## Cytoplasmic FMR1-interacting protein (CYFIP1) in Canis lupus [F1PDQ4]

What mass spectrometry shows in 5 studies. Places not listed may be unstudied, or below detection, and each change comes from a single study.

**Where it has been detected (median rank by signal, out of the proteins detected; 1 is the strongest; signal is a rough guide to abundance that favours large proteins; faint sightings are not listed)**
mammary tumor	rank 480 of 2000 (1 study)
endothelial colony-forming cells	rank 1100 of 7200 (1 study)

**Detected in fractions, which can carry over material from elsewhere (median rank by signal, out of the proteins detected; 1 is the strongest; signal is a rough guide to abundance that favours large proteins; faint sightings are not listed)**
dog uterine stromal cells, extracellular vesicles	rank 470 of 2200 (1 study)
distal colon, mucus	rank 1000 of 3600 (1 study)

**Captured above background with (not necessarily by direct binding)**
streptavidin pull-downs from canine MDCK cells stably expressing OSBP-TurboID-HA vs streptavidin pull-downs from wild-type canine MDCK cells without TurboID | OSBP-TurboID vs wild-type cells without TurboID | 7.7x (n=3)